Tyrosine-protein phosphatase corkscrew (csw) in Drosophila melanogaster [P29349]

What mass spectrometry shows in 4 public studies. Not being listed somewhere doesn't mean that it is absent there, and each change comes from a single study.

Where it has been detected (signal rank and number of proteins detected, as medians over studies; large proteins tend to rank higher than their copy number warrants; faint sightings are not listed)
preblastoderm embryo extract [#1200 of 2500 (1 study)]
head [#3600 of 5800 (2 studies, 3000 to 4200)]
prepupa [#4000 of 6900 (1 study)]